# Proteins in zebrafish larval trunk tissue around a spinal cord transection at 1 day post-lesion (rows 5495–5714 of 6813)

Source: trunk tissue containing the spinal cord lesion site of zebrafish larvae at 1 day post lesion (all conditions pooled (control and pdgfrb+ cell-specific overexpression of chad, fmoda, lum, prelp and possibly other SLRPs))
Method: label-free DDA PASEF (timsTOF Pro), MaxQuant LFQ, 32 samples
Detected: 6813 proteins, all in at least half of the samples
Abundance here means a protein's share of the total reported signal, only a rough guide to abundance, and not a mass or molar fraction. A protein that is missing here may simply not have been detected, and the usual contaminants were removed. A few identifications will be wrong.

5495. chmp7 – Charged multivesicular body protein 7 [Q6PBQ2] | 8.7 ppm
5496. bcas3 – BCAS3 microtubule-associated cell migration factor [F1QA02] | 8.7 ppm
5497. mto1 – Protein MTO1 homolog, mitochondrial [F1R509] | 8.7 ppm, seen in 24 of 32
5498. gpt2 – Glutamic pyruvate transaminase (alanine aminotransferase) 2 [F1R6D2] | 8.7 ppm, seen in 30 of 32
5499. cacna1sa – Voltage-dependent L-type calcium channel subunit alpha [C0LU14] | 8.7 ppm, seen in 24 of 32
5500. nfkbiab – Nuclear factor of kappa light polypeptide gene enhancer in B-cells inhibitor, alpha b [Q7ZW68] | 8.7 ppm
5501. mbd3a – Methyl-CpG binding protein 3a [Q7ZTV2] | 8.7 ppm
5502. mettl15 – Methyltransferase-like 15 [A0A1D5NT05] | 8.7 ppm
5503. trim101 – Tripartite motif-containing 101 [F1QQV8] | 8.7 ppm, seen in 26 of 32
5504. mgst1.2 – Glutathione transferase [B0R1E9] | 8.7 ppm, seen in 23 of 32
5505. magt1 – Dolichyl-diphosphooligosaccharide--protein glycosyltransferase subunit MAGT1 [Q7ZV50] | 8.7 ppm, seen in 24 of 32
5506. mtmr12 – Myotubularin-related protein 12 [A2BGG1] | 8.7 ppm, seen in 24 of 32
5507. bin3 – Bridging integrator 3 [B1H1H2] | 8.7 ppm, seen in 31 of 32
5508. smg1 – Serine/threonine-protein kinase SMG1 [C5J7W8] | 8.7 ppm
5509. zbedx – Zgc:161969 [F1RBD5] | 8.6 ppm
5510. zmym2 – Zinc finger, MYM-type 2 [B0S766] | 8.6 ppm, seen in 29 of 32
5511. med10 – Mediator of RNA polymerase II transcription subunit 10 [Q0VIA1] | 8.6 ppm
5512. vma22 – Vacuolar ATPase assembly protein VMA22 [Q5EAR6] | 8.6 ppm, seen in 16 of 32
5513. fer – Tyrosine-protein kinase [F1QBS0] | 8.6 ppm, seen in 30 of 32
5514. gatad1 – GATA zinc finger domain-containing protein 1 [Q1L8G7] | 8.6 ppm, seen in 16 of 32
5515. epdr1 – Ependymin related protein 1 [Q6DH25] | 8.6 ppm, seen in 24 of 32
5516. ralgapa1 – Ral GTPase-activating protein catalytic subunit alpha 1 [X1WFB2] | 8.6 ppm, seen in 24 of 32
5517. ccnc – Cyclin-C [F1RBC9] | 8.6 ppm, seen in 24 of 32
5518. clcc1 – Chloride channel CLIC-like protein 1 [A0A2R8Q3S9] | 8.6 ppm, seen in 24 of 32
5519. ror2 – Receptor tyrosine kinase-like orphan receptor 2 [E7FCE4] | 8.6 ppm, seen in 25 of 32
5520. fdx2 – Ferredoxin-2, mitochondrial [Q08C57] | 8.6 ppm, seen in 23 of 32
5521. c8b – Complement component 8 subunit beta [A8HAJ8] | 8.6 ppm
5522. slit1a – Slit homolog 1a (Drosophila) [B8A498] | 8.6 ppm, seen in 30 of 32
5523. tdp1 – Tyrosyl-DNA phosphodiesterase 1 [F8W5U2] | 8.6 ppm, seen in 22 of 32
5524. gnpat – Glyceronephosphate O-acyltransferase [F1QAU7] | 8.6 ppm
5525. ptcd1 – Pentatricopeptide repeat domain 1 [E7F3M0] | 8.6 ppm
5526. arhgef16 – Rho guanine nucleotide exchange factor (GEF) 16 [B0S4U0] | 8.6 ppm, seen in 28 of 32
5527. tgfbr3 – Transforming growth factor, beta receptor III [E7FDB6] | 8.5 ppm
5528. hexim1 – Protein HEXIM1 [A5D8S8] | 8.5 ppm, seen in 24 of 32
5529. itpk1b – Inositol-tetrakisphosphate 1-kinase b [X1WEB0] | 8.5 ppm, seen in 31 of 32
5530. osbpl7 – Oxysterol-binding protein [A0A286Y998] | 8.5 ppm, seen in 23 of 32
5531. thbs1a – Thrombospondin 1a [A0A0G2L986] | 8.5 ppm, seen in 24 of 32
5532. lsm6 – LSM6 homolog, U6 small nuclear RNA and mRNA degradation-associated [Q6IMW9] | 8.5 ppm, seen in 30 of 32
5533. rab43 – ISY1-splicing factor homolog [A4FUN5] | 8.5 ppm, seen in 31 of 32
5534. kti12 – Protein KTI12 homolog [Q0P457] | 8.5 ppm
5535. ncf2 – Neutrophil cytosolic factor 2 [A2VCY2] | 8.5 ppm
5536. si:dkeyp-118a3.2 – Si:dkeyp-118a3.2 [A0A0R4IYL2] | 8.5 ppm, seen in 24 of 32
5537. rassf2a – Ras association domain family member 2a [A9C3N2] | 8.5 ppm, seen in 31 of 32
5538. clpxb – Caseinolytic mitochondrial matrix peptidase chaperone subunit Xb [E7F9J1] | 8.5 ppm, seen in 24 of 32
5539. irf2bp2b/irf2bp2a – Interferon regulatory factor 2-binding protein 2-B [Q7T2G1] | 8.5 ppm, seen in 23 of 32
5540. elp3 – Elongator complex protein 3 [Q5RIC0] | 8.5 ppm
5541. vps4a – Vesicle-fusing ATPase [Q08BZ6] | 8.4 ppm
5542. pgghg – Protein-glucosylgalactosylhydroxylysine glucosidase [A0JMP0] | 8.4 ppm, seen in 24 of 32
5543. itfg3 – Family with sequence similarity 234 member A [F1QBK8] | 8.4 ppm, seen in 24 of 32
5544. im:7155308 – Si:dkey-178k16.1 [E9QEN2] | 8.4 ppm, seen in 24 of 32
5545. zgc:92480 – Calcium-activated neutral proteinase 2 [Q6DFZ8] | 8.4 ppm, seen in 16 of 32
5546. pik3c3 – Phosphatidylinositol 3-kinase catalytic subunit type 3 [F1Q9F3] | 8.4 ppm, seen in 24 of 32
5547. lama3 – Laminin, alpha 3 [Q1LXE7] | 8.4 ppm, seen in 24 of 32
5548. CR847925.1 – Syntaxin 10 [E7EXN4] | 8.4 ppm
5549. dennd6aa – DENN/MADD domain-containing 6Aa [H9GZD7] | 8.4 ppm, seen in 31 of 32
5550. ppp1r21 – Protein phosphatase 1 regulatory subunit 21 [Q5U3A8] | 8.4 ppm, seen in 24 of 32
5551. dctn5 – Dynactin 5 [F1QSK5] | 8.4 ppm, seen in 24 of 32
5552. sbno1 – Strawberry notch homolog 1 (Drosophila) [A0A0G2L9F7] | 8.4 ppm, seen in 24 of 32
5553. tshz1 – Teashirt homolog 1 [B3DJM5] | 8.4 ppm
5554. LOC100537556 – RRM domain-containing protein [A0A0G2KT66] | 8.4 ppm, seen in 22 of 32
5555. ing5a – Inhibitor of growth protein [A5WVS7] | 8.4 ppm, seen in 30 of 32
5556. rbp2a – Cellular retinol-binding protein type II [Q8UVG6] | 8.4 ppm, seen in 24 of 32
5557. taok1a – TAO kinase 1a [X1WGA8] | 8.3 ppm, seen in 23 of 32
5558. plekhf2 – Pleckstrin homology domain-containing family F member 2 [Q7ZUV1] | 8.3 ppm, seen in 24 of 32
5559. itih3a – Inter-alpha-trypsin inhibitor heavy chain 3a [F1QTF9] | 8.3 ppm, seen in 24 of 32
5560. si:dkeyp-33b5.4 – Ribonuclease P [X1WBZ5] | 8.3 ppm, seen in 30 of 32
5561. kcmf1 – E3 ubiquitin-protein ligase KCMF1 [Q7T321] | 8.3 ppm, seen in 31 of 32
5562. si:ch211-191j22.3 [E9QCB2] | 8.3 ppm
5563. setd7 – Histone-lysine N-methyltransferase SETD7 [Q6DHG0] | 8.3 ppm, seen in 29 of 32
5564. ftsj1 – FtsJ RNA 2-O-methyltransferase 1 [F1QDU3] | 8.3 ppm, seen in 24 of 32
5565. phkg2 – Phosphorylase kinase [F1QXS6] | 8.3 ppm, seen in 30 of 32
5566. gtpbp10 – GTP-binding protein 10 [Q6DHF7] | 8.3 ppm
5567. tbc1d8b – TBC1 domain family member 8B [B0R0W9] | 8.3 ppm
5568. snap91a – ENTH domain-containing protein [A0A2R8RK12] | 8.3 ppm, seen in 29 of 32
5569. sirt6 – Sirtuin (Silent mating type information regulation 2 homolog) 6 (S. cerevisiae) [A8E5H0] | 8.3 ppm, seen in 30 of 32
5570. mettl1 – tRNA (guanine-N(7)-)-methyltransferase [Q5XJ57] | 8.3 ppm, seen in 31 of 32
5571. fmnl1a – Formin-like 1a [I3ITQ8] | 8.3 ppm, seen in 26 of 32
5572. tifa – TRAF-interacting protein with FHA domain-containing protein A [A0A1D5NSL5] | 8.3 ppm, seen in 31 of 32
5573. coro2ba – Coronin [A0A2R8RKT1] | 8.3 ppm
5574. LOC560565 – Regulation of nuclear pre-mRNA domain-containing 1A [E7F882] | 8.3 ppm, seen in 24 of 32
5575. npr2 – Guanylate cyclase [A0A2R8QJI9] | 8.3 ppm, seen in 31 of 32
5576. cyp1a – Unspecific monooxygenase [Q8UW07] | 8.3 ppm, seen in 28 of 32
5577. slc4a10a – Anion exchange protein [A0A2R8RMV2] | 8.3 ppm, seen in 16 of 32
5578. kazald3 – Kazal-type serine peptidase inhibitor domain 3 [B0V1B1] | 8.3 ppm, seen in 22 of 32
5579. hrasa – Small monomeric GTPase [Q6AZA4] | 8.2 ppm, seen in 16 of 32
5580. ptpn12 – Protein tyrosine phosphatase non-receptor type 12 [A0A0G2KFA2] | 8.2 ppm
5581. palm2 – Palm2 and akap2 fusion [A0A0R4ISM7] | 8.2 ppm
5582. s1pr2 – Sphingosine 1-phosphate receptor 2 [Q9I8K8] | 8.2 ppm, seen in 16 of 32
5583. atg4a – Cysteine protease [Q4VBK1] | 8.2 ppm, seen in 20 of 32
5584. adck1 – AarF domain-containing kinase 1 [B1H1M5] | 8.2 ppm, seen in 17 of 32
5585. men1 – Menin [Q503J8] | 8.2 ppm
5586. med28 – Mediator of RNA polymerase II transcription subunit 28 [Q5RKN3] | 8.2 ppm, seen in 30 of 32
5587. pfkfb1 – 6-phosphofructo-2-kinase [Q803Y6] | 8.2 ppm, seen in 29 of 32
5588. xpnpep3 – X-prolyl aminopeptidase (Aminopeptidase P) 3, putative [A8KBZ9] | 8.2 ppm, seen in 31 of 32
5589. chd9 – DNA helicase [A0A1D5NSR4] | 8.2 ppm, seen in 24 of 32
5590. fam192a – Proteasome activator subunit 3-interacting protein 1 [Q1LX81] | 8.2 ppm
5591. ppip5k1b – Inositol hexakisphosphate and diphosphoinositol-pentakisphosphate kinase [X1WGR2] | 8.2 ppm, seen in 24 of 32
5592. polr1e – Polr1e protein [Q501W9] | 8.2 ppm, seen in 30 of 32
5593. chkb – Choline kinase beta [Q1LXT9] | 8.2 ppm, seen in 31 of 32
5594. snapin – SNARE-associated protein Snapin [Q1L8R9] | 8.1 ppm, seen in 31 of 32
5595. trim3a – Tripartite motif-containing 3a [E7F1U3] | 8.1 ppm, seen in 16 of 32
5596. nufip2 – Nuclear FMR1-interacting protein 2 [E7FCK6] | 8.1 ppm, seen in 31 of 32
5597. smarcc2 – SWI/SNF-related, matrix-associated, actin-dependent regulator of chromatin, subfamily c, member 2 [E7FFZ4] | 8.1 ppm
5598. mthfs – 5-formyltetrahydrofolate cyclo-ligase [A0A0G2L0J2] | 8.1 ppm, seen in 24 of 32
5599. rasa3 – RAS p21 protein activator 3 [E7F916] | 8.1 ppm, seen in 31 of 32
5600. asun – Integrator complex subunit 13 [Q5TZE9] | 8.1 ppm
5601. mapda – N6-Methyl-AMP deaminase [Q4V9P6] | 8.1 ppm
5602. ttc39a – Tetratricopeptide repeat protein 39A [A1A5Y5] | 8.1 ppm, seen in 30 of 32
5603. msra – Peptide-methionine (S)-S-oxide reductase [Q5TZ05] | 8.1 ppm, seen in 23 of 32
5604. tnfaip8l2a – Tumor necrosis factor, alpha-induced protein 8-like protein 2 A [Q1ECV8] | 8.1 ppm, seen in 31 of 32
5605. irak1 – Interleukin-1 receptor-associated kinase 1 [F6NJE2] | 8.1 ppm, seen in 23 of 32
5606. trmt1 – tRNA methyltransferase 1 [F1QGD9] | 8.1 ppm
5607. rbl1 – Retinoblastoma-like 1 (p107) [F1QY31] | 8.1 ppm
5608. znf385a – Uncharacterized protein [A0A2R8QST3] | 8.1 ppm, seen in 31 of 32
5609. ercc3 – General transcription and DNA repair factor IIH helicase/translocase subunit XPB [Q7ZVV1] | 8.1 ppm
5610. rbm6 – RNA-binding motif protein 6 [E7FD35] | 8.1 ppm
5611. smarcd3a – SWI/SNF-related, matrix-associated, actin-dependent regulator of chromatin, subfamily d, member 3a [E9QC50] | 8.1 ppm, seen in 24 of 32
5612. ptpn3 – Protein tyrosine phosphatase non-receptor type 3 [F1QLN8] | 8 ppm, seen in 30 of 32
5613. masp2 – Mannan-binding lectin serine peptidase 2 [E9QCA1] | 8 ppm
5614. zdhhc3b – Palmitoyltransferase [A0JPF8] | 8 ppm, seen in 24 of 32
5615. fbln2 – Fibulin 2 [F1RCR3] | 8 ppm, seen in 23 of 32
5616. itsn2b – Intersectin 2b [F1R0Z9] | 8 ppm
5617. babam1 – BRISC and BRCA1-A complex member 1 [Q6AXK4] | 8 ppm, seen in 30 of 32
5618. c1galt1c1 – C1GALT1-specific chaperone 1 [E7FBK8] | 8 ppm, seen in 31 of 32
5619. arid2 – AT-rich interactive domain 2 (ARID, RFX-like) [F6NXG0] | 8 ppm
5620. polr3f – DNA-directed RNA polymerase III subunit RPC6 [Q6NYQ9] | 8 ppm
5621. bco1 – Beta-carotene oxygenase 1 [Q7ZTS0] | 8 ppm
5622. med23 – Mediator of RNA polymerase II transcription subunit 23 [Q5RIW8] | 8 ppm
5623. si:dkey-17e16.8 – NLR family, CARD domain-containing 3-like 1 [E7FBD8] | 8 ppm, seen in 30 of 32
5624. c3a.6 – Complement component c3a, duplicate 6 [A0A0R4IMB2] | 8 ppm
5625. irg1l – Immunoresponsive gene 1,-like [A0JMM8] | 7.9 ppm, seen in 24 of 32
5626. fgd4a – FYVE, RhoGEF and PH domain-containing 4a [F1QAA5] | 7.9 ppm
5627. strbp – Spermatid perinuclear RNA-binding protein [F1QB35] | 7.9 ppm, seen in 24 of 32
5628. mical1 – [F-actin]-monooxygenase mical1 [E7F9T0] | 7.9 ppm
5629. gba – Glucosylceramidase [E7EZM1] | 7.9 ppm, seen in 24 of 32
5630. snx18b – Sorting nexin [B3DFM9] | 7.9 ppm, seen in 30 of 32
5631. arhgef25a – Uncharacterized protein [A0A0G2KF42] | 7.9 ppm, seen in 16 of 32
5632. LOC553228 – Folate gamma-glutamyl hydrolase [A0A0G2KJW7] | 7.9 ppm, seen in 29 of 32
5633. si:ch211-119n15.3 – Argonaute RISC component 1 [X1WG39] | 7.9 ppm
5634. si:ch211-175m2.5 – Si:ch211-175m2.5 [E7F1Z3] | 7.9 ppm, seen in 24 of 32
5635. ldb1a – LIM domain-binding protein 1-A [O73715] | 7.9 ppm
5636. rai14 – Retinoic acid-induced 14 [A0A2R8QEG6] | 7.9 ppm
5637. zgc:162698 – Zgc:162698 [A0A286Y994] | 7.9 ppm, seen in 23 of 32
5638. ppfia3 – PTPRF-interacting protein alpha 3 [X1WCJ5] | 7.9 ppm, seen in 22 of 32
5639. eya4 – Eyes absent homolog [E9QIR1] | 7.9 ppm, seen in 24 of 32
5640. yap1 – Transcriptional coactivator YAP1 [Q1L8J7] | 7.8 ppm, seen in 24 of 32
5641. preb – Prolactin regulatory element-binding [Q6DHN1] | 7.8 ppm, seen in 22 of 32
5642. trove2 – Ro60, Y RNA-binding protein [F1QQM0] | 7.8 ppm, seen in 31 of 32
5643. bida – BH3-interacting domain death agonist [Q1LX52] | 7.8 ppm, seen in 30 of 32
5644. fam118b – Protein FAM118B [A0A2R8RIB6] | 7.8 ppm
5645. usp48 – Ubiquitin carboxyl-terminal hydrolase 48 [A0A0R4IB93] | 7.8 ppm
5646. metap1d – Methionine aminopeptidase 1D, mitochondrial [Q4VBS4] | 7.8 ppm, seen in 31 of 32
5647. zgc:174935 [F8W608] | 7.8 ppm, seen in 20 of 32
5648. dennd10 – DENN domain-containing protein 10 [A8E7G4] | 7.8 ppm
5649. kctd5a – Potassium channel tetramerization domain-containing 5a [Q6NYY3] | 7.8 ppm, seen in 24 of 32
5650. dhrs7cb – Dehydrogenase/reductase SDR family member 7C-B [Q5BL28] | 7.8 ppm, seen in 24 of 32
5651. baz2ba – Bromodomain adjacent to zinc finger domain, 2Ba [I3ITF1] | 7.8 ppm
5652. phldb1b – Pleckstrin homology-like domain, family B, member 1b [E7FAY9] | 7.8 ppm
5653. ppp1r1b – Protein phosphatase 1 regulatory subunit 1B [E7F7T1] | 7.8 ppm, seen in 24 of 32
5654. shtn1 – Shootin-1 [Q6P0R8] | 7.8 ppm, seen in 30 of 32
5655. pan2 – PAN2-PAN3 deadenylation complex catalytic subunit PAN2 [E9QJN4] | 7.8 ppm, seen in 31 of 32
5656. eif4eb – Eukaryotic translation initiation factor 4eb [B8JIA7] | 7.8 ppm, seen in 24 of 32
5657. htatsf1 – HIV-1 Tat-specific factor 1 [F1QUB8] | 7.8 ppm, seen in 31 of 32
5658. scamp4 – Secretory carrier-associated membrane protein [Q4V8U2] | 7.8 ppm, seen in 24 of 32
5659. gnl1 – Guanine nucleotide-binding protein-like 1 [Q1LXP8] | 7.7 ppm
5660. dlg1 – Disks large homolog 1 [Q5PYH6] | 7.7 ppm, seen in 30 of 32
5661. slc7a6os – Probable RNA polymerase II nuclear localization protein SLC7A6OS [Q5U3I2] | 7.7 ppm, seen in 24 of 32
5662. rnf114 – E3 ubiquitin-protein ligase RNF114 [Q6J0N1] | 7.7 ppm, seen in 24 of 32
5663. atg4b – Cysteine protease ATG4B [Q6DG88] | 7.7 ppm, seen in 31 of 32
5664. ints7 – Integrator complex subunit 7 [Q8JGR7] | 7.7 ppm, seen in 24 of 32
5665. plp2 – Proteolipid protein 2 [B0S6H4] | 7.7 ppm, seen in 24 of 32
5666. srfa – Serum response factor b [A8HAM3] | 7.7 ppm, seen in 30 of 32
5667. exd3 – Exonuclease 3-5 domain-containing 3 [F1QDV6] | 7.7 ppm, seen in 31 of 32
5668. dlgap4a – Discs, large (Drosophila) homolog-associated protein 4a [F8W2A1] | 7.7 ppm, seen in 24 of 32
5669. daam1a – Dishevelled-associated activator of morphogenesis 1a [A0A0R4IER9] | 7.7 ppm, seen in 16 of 32
5670. rab22a – RAB22A, member RAS oncogene family [Q6TGV2] | 7.7 ppm, seen in 25 of 32
5671. zgc:112426 – FSHD region gene 1 [Q566W5] | 7.7 ppm, seen in 31 of 32
5672. LOC797620 – Ig-like domain-containing protein [E7F5Q2] | 7.7 ppm, seen in 22 of 32
5673. fam98b – Family with sequence similarity 98 member B [F1REQ1] | 7.7 ppm, seen in 23 of 32
5674. spartb – Spartin b [A0A0R4ITC8] | 7.7 ppm, seen in 29 of 32
5675. ubap1 – Ubiquitin-associated protein 1 [F6P6X0] | 7.7 ppm, seen in 31 of 32
5676. LOC556989 – Uncharacterized protein [F1QIJ5] | 7.7 ppm
5677. cyb5r2 – NADH-cytochrome b5 reductase 2 [Q0P487] | 7.6 ppm, seen in 31 of 32
5678. ezh2 – Histone-lysine N-methyltransferase EZH2 [Q08BS4] | 7.6 ppm, seen in 23 of 32
5679. cdc37l1 – Hsp90 co-chaperone Cdc37-like 1 [A7YY97] | 7.6 ppm, seen in 29 of 32
5680. pdgfrb – Receptor protein-tyrosine kinase [A0A0G2L2B8] | 7.6 ppm, seen in 28 of 32
5681. LOC100004582 – Uncharacterized protein [F1QIC8] | 7.6 ppm
5682. mettl2a – tRNA N(3)-cytidine methyltransferase METTL2 [A8KBL7] | 7.6 ppm, seen in 28 of 32
5683. neurl2 – Neuralized E3 ubiquitin protein ligase 2 [A4IG40] | 7.6 ppm, seen in 24 of 32
5684. prkcbb – Protein kinase C beta type [Q7SY24] | 7.6 ppm, seen in 31 of 32
5685. wnk1b – Non-specific serine/threonine protein kinase [F1Q6T6] | 7.6 ppm, seen in 24 of 32
5686. luzp1 – Leucine zipper protein 1 [X1WFU1] | 7.6 ppm
5687. slc22a7a – Solute carrier family 22 member 7a [A4IG77] | 7.6 ppm, seen in 24 of 32
5688. cert1 – Ceramide transfer protein [Q5M7Y0] | 7.6 ppm, seen in 23 of 32
5689. sdhdb – Succinate dehydrogenase [ubiquinone] cytochrome b small subunit B, mitochondrial [Q68FN7] | 7.6 ppm, seen in 21 of 32
5690. tmprss4a – Transmembrane serine protease 4a [A0A0R4ID97] | 7.6 ppm, seen in 31 of 32
5691. tbc1d24 – TBC1 domain family, member 24 [A0A2R8QFG4] | 7.6 ppm, seen in 31 of 32
5692. phka1b – Phosphorylase b kinase regulatory subunit [A0A286YBM7] | 7.6 ppm, seen in 16 of 32
5693. atp7a – P-type Cu(+) transporter [F1QEG1] | 7.5 ppm, seen in 31 of 32
5694. polr3e – Polymerase (RNA) III (DNA directed) polypeptide E [F1R866] | 7.5 ppm, seen in 30 of 32
5695. rhpn2 – Rhophilin-2 [Q6TNR1] | 7.5 ppm, seen in 16 of 32
5696. akt3 – Non-specific serine/threonine protein kinase [D9IL79] | 7.5 ppm, seen in 16 of 32
5697. rbp1 – Retinol-binding protein 1, cellular, tandem duplicate 1 [B0R174] | 7.5 ppm
5698. zmp:0000000768 – Mothers against decapentaplegic homolog [B1PS59] | 7.5 ppm, seen in 22 of 32
5699. kank3 – KN motif and ankyrin repeat domains 3 [F1QCY5] | 7.5 ppm, seen in 31 of 32
5700. LOC100330651 – Collagen, type XIX, alpha 1 [A0A2R8PX48] | 7.5 ppm
5701. appbp2 – Amyloid beta precursor protein (cytoplasmic tail)-binding protein 2 [Q6NY32] | 7.5 ppm, seen in 30 of 32
5702. eml3 – EMAP-like 3 [E7FGK1] | 7.5 ppm
5703. zfhx3 – Zinc finger homeobox 3 [A0A0R4ISP1] | 7.5 ppm, seen in 24 of 32
5704. wars2 – Tryptophanyl-tRNA synthetase [B0S5M9] | 7.5 ppm, seen in 31 of 32
5705. abcb8 – Mitochondrial potassium channel ATP-binding subunit [Q56A55] | 7.5 ppm, seen in 25 of 32
5706. zgc:101800 – Regulator of MON1-CCZ1 [E7FAS5] | 7.5 ppm, seen in 27 of 32
5707. phactr4a – Phosphatase and actin regulator 4A [F1QIC4] | 7.5 ppm, seen in 24 of 32
5708. si:dkeyp-84f3.7 – Zinc finger protein 1035 [X1WH58] | 7.5 ppm
5709. rrad – Small monomeric GTPase [Q7SY56] | 7.5 ppm
5710. rap1gap – RAP1 GTPase-activating protein [F1QIU1] | 7.5 ppm
5711. kctd6 – BTB/POZ domain-containing protein KCTD6 [Q6DG99] | 7.5 ppm
5712. inpp4aa – Phosphatidylinositol-3,4-bisphosphate 4-phosphatase [A0A2R8QEX9] | 7.5 ppm
5713. gpc1b – Glypican-1 [F1QVG5] | 7.5 ppm
5714. eloa – Elongin A [A0A0R4IBY3] | 7.5 ppm, seen in 29 of 32